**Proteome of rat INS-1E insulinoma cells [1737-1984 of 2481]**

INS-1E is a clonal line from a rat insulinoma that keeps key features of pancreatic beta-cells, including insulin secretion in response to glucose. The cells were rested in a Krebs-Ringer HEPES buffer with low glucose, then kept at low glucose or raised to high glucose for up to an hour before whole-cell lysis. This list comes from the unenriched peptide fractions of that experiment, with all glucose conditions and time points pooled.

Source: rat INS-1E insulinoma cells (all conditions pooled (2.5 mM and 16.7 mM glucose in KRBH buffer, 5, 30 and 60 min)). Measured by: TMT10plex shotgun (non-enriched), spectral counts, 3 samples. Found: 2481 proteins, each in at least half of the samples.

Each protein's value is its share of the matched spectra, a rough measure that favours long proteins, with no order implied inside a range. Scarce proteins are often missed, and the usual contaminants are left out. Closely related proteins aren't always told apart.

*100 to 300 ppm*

| gene name | protein |
| --- | --- |
| Cbr3 | Carbonyl reductase [NADPH] 3 |
| Cdc42bpg | non-specific serine/threonine protein kinase |
| Golim4 | Golgi integral membrane protein 4 |
| Kif4a | Kinesin family member 4A |
| Mpp1 | 55 kDa erythrocyte membrane protein |
| Ptpa | Serine/threonine-protein phosphatase 2A activator |
| Rab5a | Ras-related protein Rab-5A |
| Rfc2 | Replication factor C subunit 2 |
| Rnps1 | RNA-binding protein with serine-rich domain 1 |
| Snf8 | Vacuolar-sorting protein SNF8 |
| Soat1 | Sterol O-acyltransferase 1 |
| Supt5h | Transcription elongation factor SPT5 |
| U2af1 | U2 small nuclear RNA auxiliary factor 1 |
| Vps4b | Vacuolar protein sorting 4 homolog B |

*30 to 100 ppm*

| gene name | description |
| --- | --- |
| Aarsd1 | Alanyl-tRNA editing protein Aarsd1 |
| Abcc3 | ATP-binding cassette sub-family C member 3 |
| Abcf3 | ATP-binding cassette sub-family F member 3 |
| Abhd11 | sn-1-specific diacylglycerol lipase ABHD11 |
| Adar | Double-stranded RNA-specific adenosine deaminase |
| Add2 | Beta-adducin |
| Ahsa1 | Activator of 90 kDa heat shock protein ATPase homolog 1 |
| Akap8 | A-kinase anchor protein 8 |
| Akt1 | RAC-alpha serine/threonine-protein kinase |
| Aldh16a1 | Aldehyde dehydrogenase family 16 member A1 |
| Aldh5a1 | Succinate-semialdehyde dehydrogenase, mitochondrial |
| Aldoc | Fructose-bisphosphate aldolase C |
| Ankrd28 | Ankyrin repeat domain 28 |
| Ap1g1 | AP-1 complex subunit gamma |
| Ap3s2 | Adaptor related protein complex 3 subunit sigma 2 |
| Apeh | Acylamino-acid-releasing enzyme |
| Arl6ip5 | PRA1 family protein 3 |
| Ascc1 | Activating signal cointegrator 1 complex subunit 1 |
| Ash2l | ASH2 like histone lysine methyltransferase complex subunit |
| Atad3a | ATPase family AAA domain-containing protein 3A |
| Atg7 | Ubiquitin-like modifier-activating enzyme ATG7 |
| Atp5pf | ATP synthase peripheral stalk subunit F6, mitochondrial |
| Atp9a | Phospholipid-transporting ATPase |
| Atxn2 | Ataxin 2 |
| Bcap29 | B-cell receptor-associated protein |
| Bex1 | Protein BEX1 |
| Bola2l2 | BolA-like protein 2 |
| Cab39 | Calcium binding protein 39 |
| Ccdc124 | Uncharacterized protein RGD1310931_predicted |
| Cd2bp2 | CD2 antigen cytoplasmic tail-binding protein 2 |
| Cdc42bpb | Serine/threonine-protein kinase MRCK beta |
| Cdk12 | Cyclin-dependent kinase 12 |
| Cdk4 | Cyclin-dependent kinase 4 |
| Chchd6 | MICOS complex subunit Mic25 |
| Cip2a | Cellular inhibitor of PP2A |
| Cks2 | Cyclin-dependent kinases regulatory subunit |
| Clic2 | Chloride intracellular channel protein 2 |
| Clip2 | CAP-Gly domain-containing linker protein 2 |
| Cnot2 | CCR4-NOT transcription complex, subunit 2 |
| Cops3 | COP9 signalosome complex subunit 3 |
| Cox15 | COX15 homolog, cytochrome c oxidase assembly protein (Yeast), isoform CRA_a |
| Cpn1 | Carboxypeptidase N catalytic chain |
| Crk | Adapter molecule crk |
| Csnk1a1 | Casein kinase I isoform alpha |
| Csnk2b | Casein kinase II subunit beta |
| Csrp1 | Cysteine and glycine-rich protein 1 |
| Ctnnb1 | Catenin beta-1 |
| Ctnnbl1 | Beta-catenin-like protein 1 |
| Ctps2 | CTP synthase 2 |
| Cwc15 | Spliceosome-associated protein CWC15 homolog |
| Cyb5b | Cytochrome b5 type B |
| Dag1 | Dystroglycan 1 |
| Ddx39a | ATP-dependent RNA helicase DDX39A |
| Ddx41 | Probable ATP-dependent RNA helicase DDX41 |
| Dhcr7 | 7-dehydrocholesterol reductase |
| Dnajb1_predicted | DnaJ (Hsp40) homolog, subfamily B, member 1 (Predicted), isoform CRA_a |
| Dnajb6 | DnaJ homolog subfamily B member 6 |
| Dnajc13 | DnaJ heat shock protein family (Hsp40) member C13 |
| Dnajc2 | DnaJ homolog subfamily C member 2 |
| Dnajc5 | DnaJ homolog subfamily C member 5 |
| Dynll2 | Dynein light chain 2, cytoplasmic |
| Ears2 | Nondiscriminating glutamyl-tRNA synthetase EARS2, mitochondrial |
| Efcab14 | EF-hand calcium binding domain 14 |
| Eif2a | Eukaryotic translation initiation factor 2A |
| Eif2b5 | Translation initiation factor eIF2B subunit epsilon |
| Elp2 | Elongator complex protein 2 |
| Endog | Endonuclease |
| Enpp3 | Ectonucleotide pyrophosphatase/phosphodiesterase family member 3 |
| Ensa | Alpha-endosulfine |
| Entpd3 | Ectonucleoside triphosphate diphosphohydrolase 3 |
| Ephx1 | Epoxide hydrolase 1 |
| Esyt2 | Extended synaptotagmin 2 |
| Fam135a | Family with sequence similarity 135, member A |
| Fam151a | Protein FAM151A |
| Fam169a | Family with sequence similarity 169, member A |
| Fn3krp | protein-ribulosamine 3-kinase |
| Gemin5 | Gem-associated protein 5 |
| Gkap1 | G kinase-anchoring protein 1 |
| Glo1 | Lactoylglutathione lyase |
| Glrx | Glutaredoxin-1 |
| GLTP | Glycolipid transfer protein |
| Gnb1 | Guanine nucleotide-binding protein G(I)/G(S)/G(T) subunit beta-1 |
| Gng5 | Guanine nucleotide-binding protein G(I)/G(S)/G(O) subunit gamma-5 |
| Gnl1 | Guanine nucleotide-binding protein-like 1 |
| Gnl3 | Guanine nucleotide-binding protein-like 3 |
| Grsf1 | G-rich sequence factor 1 |
| Gtf2e2 | Transcription initiation factor IIE subunit beta |
| H1-0 | Histone H1.0 |
| Hacd3 | Very-long-chain (3R)-3-hydroxyacyl-CoA dehydratase |
| Hmbs | Porphobilinogen deaminase |
| Hnrnpdl | Heterogeneous nuclear ribonucleoprotein D-like |
| Hsd17b12 | Very-long-chain 3-oxoacyl-CoA reductase |
| Hspbp1 | Hsp70-binding protein 1 |
| Idh3g | Isocitrate dehydrogenase [NAD] subunit gamma 1, mitochondrial |
| Igf2r | Cation-independent mannose-6-phosphate receptor |
| Ints7 | Integrator complex subunit 7 |
| Iws1 | Protein IWS1 homolog |
| Kalrn | Kalirin |
| Kdelr1 | ER lumen protein-retaining receptor 1 |
| Kifbp | KIF-binding protein |
| Lamtor3 | Ragulator complex protein LAMTOR3 |
| Lap3 | Cytosol aminopeptidase |
| Lemd2 | LEM domain nuclear envelope protein 2 |
| Lhpp | Phospholysine phosphohistidine inorganic pyrophosphate phosphatase |
| Lnpep | Leucyl-cystinyl aminopeptidase |
| Lrba | Lipopolysaccharide-responsive and beige-like anchor protein |
| Lsm12 | Protein LSM12 homolog |
| Lsm2 | U6 snRNA-associated Sm-like protein LSm2 |
| Lss | Lanosterol synthase |
| Mapk8ip3 | C-Jun-amino-terminal kinase-interacting protein 3 |
| Mcrip1 | Mapk-regulated corepressor-interacting protein 1 |
| Mdp1 | Magnesium-dependent phosphatase 1 |
| Mms19 | MMS19 nucleotide excision repair protein |
| Mrpl11 | Large ribosomal subunit protein uL11m |
| Mrpl14 | Large ribosomal subunit protein uL14m |
| Mrpl41 | Large ribosomal subunit protein mL41 |
| Mrpl49 | Large ribosomal subunit protein mL49 |
| Mthfd2 | methenyltetrahydrofolate cyclohydrolase |
| Mtor | Serine/threonine-protein kinase mTOR |
| Ncapg2 | Non-SMC condensin II complex, subunit G2 |
| Ncstn | Nicastrin |
| Ndufa5 | NADH dehydrogenase [ubiquinone] 1 alpha subcomplex subunit 5 |
| Ndufa8 | NADH dehydrogenase [ubiquinone] 1 alpha subcomplex subunit 8 |
| Ndufb3 | NADH dehydrogenase [ubiquinone] 1 beta subcomplex subunit 3 |
| Ndufb9 | NADH dehydrogenase [ubiquinone] 1 beta subcomplex subunit 9 |
| Niban2 | Protein Niban 2 |
| Nme3 | Nucleoside diphosphate kinase |
| Noc2l | NOC2-like nucleolar associated transcriptional repressor |
| Nt5c2 | Cytosolic purine 5'-nucleotidase |
| Nub1 | Negative regulator of ubiquitin-like proteins 1 |
| Nudcd3 | NudC domain containing 3 |
| Nufip2 | Nuclear FMR1 interacting protein 2 |
| Nup43 | Nucleoporin 43 |
| Nutf2 | Nuclear transport factor 2 |
| Pabpn1 | Polyadenylate-binding protein 2 |
| Palm | Paralemmin-1 |
| Papola | Poly(A) polymerase |
| Pclo | Protein piccolo |
| Pcm1 | Pericentriolar material 1 |
| Pde4dip | Myomegalin |
| Pef1 | Peflin |
| Peg3 | Paternally-expressed gene 3 protein |
| Phpt1 | 14 kDa phosphohistidine phosphatase |
| Pick1 | PRKCA-binding protein |
| Plrg1 | Pleiotropic regulator 1 |
| Pnn | Pinin |
| Ppil1 | Peptidyl-prolyl cis-trans isomerase |
| Ppp2r2a | Serine/threonine-protein phosphatase 2A 55 kDa regulatory subunit B alpha isoform |
| Ppp2r5a | Serine/threonine-protein phosphatase 2A 56 kDa regulatory subunit |
| Prdx6 | Peroxiredoxin-6 |
| Prex1 | Phosphatidylinositol 3,4,5-trisphosphate-dependent Rac exchanger 1 protein |
| Psma2 | Proteasome subunit alpha type-2 |
| Psme4 | Proteasome activator complex subunit 4 |
| Ptcd3 | Small ribosomal subunit protein mS39 |
| Ptk2b | Protein-tyrosine kinase 2-beta |
| Rabgef1 | RAB guanine nucleotide exchange factor 1 |
| Rabl6 | Rab-like protein 6 |
| Rars2 | Probable arginine--tRNA ligase, mitochondrial |
| rCG_33529 | RCG33529, isoform CRA_c |
| rCG_46526 | Rab3 GTPase-activating protein catalytic subunit |
| rCG_50095 | RCG50095 |
| rCG_57450 | RCG57450 |
| Rcor1_predicted | REST corepressor 1 (Predicted), isoform CRA_b |
| Rexo4 | RNA exonuclease 4 |
| Rfx3 | Transcription factor RFX3 |
| Rnf2 | E3 ubiquitin-protein ligase RING2 |
| Rpa1 | Replication protein A subunit |
| Rpa2 | Replication protein A 32 kDa subunit |
| Rrp1b | Ribosomal RNA processing 1B |
| Rufy3 | Protein RUFY3 |
| Sccpdh | Saccharopine dehydrogenase-like oxidoreductase |
| Scg5 | Neuroendocrine protein 7B2 |
| Scyl2 | SCY1-like protein 2 |
| Sec62 | Translocation protein SEC62 |
| Sf3b6 | Splicing factor 3B, subunit 6 |
| Sh3glb2 | Endophilin-B2 |
| Slc12a9 | Solute carrier family 12 member 9 |
| Slc38a10 | Solute carrier family 38 member 10 |
| Slc39a7 | Zinc transporter SLC39A7 |
| Snap25 | Synaptosomal-associated protein 25 |
| Snrpb2 | Small nuclear ribonucleoprotein polypeptide B2 |
| Snrpc | U1 small nuclear ribonucleoprotein C |
| Snu13 | NHP2-like protein 1 |
| Snw1 | SNW domain-containing protein 1 |
| Snx30 | Sorting nexin-30 |
| Sorcs2 | Sortilin-related VPS10 domain containing receptor 2 |
| Srpk1 | SRSF protein kinase 1 |
| Srrm1 | Serine and arginine repetitive matrix 1 |
| Srsf11 | Serine and arginine rich splicing factor 11 |
| St3gal1 | CMP-N-acetylneuraminate-beta-galactosamide-alpha-2,3-sialyltransferase 1 |
| Stat5b | Signal transducer and activator of transcription 5B |
| Stim1 | Stromal interaction molecule 1 |
| Stk38 | non-specific serine/threonine protein kinase |
| Stub1 | E3 ubiquitin-protein ligase CHIP |
| Sumo1 | Small ubiquitin-related modifier 1 |
| Sun2 | Similar to SUN2 (Predicted), isoform CRA_a |
| Syt5 | Synaptotagmin-5 |
| Syt7 | Synaptotagmin-7 |
| Tars2 | Threonine--tRNA ligase, mitochondrial |
| Tbce | Tubulin-specific chaperone E |
| Tceal6 | Transcription elongation factor A like 3 |
| Tgfbi | Transforming growth factor-beta-induced protein ig-h3 |
| Them6 | Protein THEM6 |
| Thoc3 | THO complex subunit 3 |
| Thoc5 | THO complex subunit 5 homolog |
| Timm9 | Mitochondrial import inner membrane translocase subunit Tim9 |
| Tm9sf2 | Transmembrane 9 superfamily member 2 |
| Tm9sf3 | Transmembrane 9 superfamily member |
| Tmed2 | Transmembrane emp24 domain-containing protein 2 |
| Tmed9 | Transmembrane emp24 domain-containing protein 9 |
| Tmem87a | Transmembrane protein 87A (Predicted) |
| Tmx4 | Thioredoxin-related transmembrane protein 4 |
| Tomm40 | Mitochondrial import receptor subunit TOM40 homolog |
| Trip12 | E3 ubiquitin-protein ligase TRIP12 |
| Tspan13 | Tetraspanin-13 |
| Ttgn1 | Trans-Golgi network integral membrane protein TGN38 |
| Uba5 | Ubiquitin-like modifier-activating enzyme 5 |
| Ubxn7 | UBX domain-containing protein 7 |
| Uckl1 | Uridine-cytidine kinase |
| Uhrf1 | E3 ubiquitin-protein ligase UHRF1 |
| Uqcrb | Cytochrome b-c1 complex subunit 7 |
| Use1 | Vesicle transport protein USE1 |
| Vps51 | Vacuolar protein sorting-associated protein 51 homolog |
| Wapl | Wings apart-like protein homolog |
| Washc3 | WASH complex subunit 3 |
| Washc5 | WASH complex subunit 5 |
| Wdr11 | WD repeat domain 11 |
| Xab2 | Pre-mRNA-splicing factor SYF1 |
| Xrcc5 | X-ray repair cross complementing 5 |
| Yipf3 | Protein YIPF3 |
| Ythdf3 | YTH domain-containing family protein |
| Zfp207 | RCG33491, isoform CRA_a |
| Zfp638 | Zinc finger protein 638 |
| Zranb2 | Zinc finger Ran-binding domain-containing protein 2 |